Sus scrofa PROB1, Proline-rich basic protein 1

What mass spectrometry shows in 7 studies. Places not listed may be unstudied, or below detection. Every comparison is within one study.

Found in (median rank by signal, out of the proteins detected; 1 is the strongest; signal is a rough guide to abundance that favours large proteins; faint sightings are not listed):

• skeletal muscle; #140 of 780 (1 study)
• right ventricle; #630 of 5000 (1 study)
• left ventricle; #750 of 5000 (1 study)
• right atrium; #970 of 5200 (1 study)
• left atrium; #1100 of 5200 (1 study)
• longissimus dorsi muscle; #1400 of 5100 (1 study)
• skeletal muscle; #1200 of 3000 (1 study)
• heart left ventricle; #1300 of 3500 (1 study)
• fermented sausage (Sus scrofa with Lactococcus lactis); #1000 of 1900 (1 study)
• endometrium; #3300 of 5100 (1 study)

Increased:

• longissimus dorsi muscle of large-body Lijiang pigs | 6 months vs 0 months old, large-body Lijiang pigs | 1.9-fold (n=3)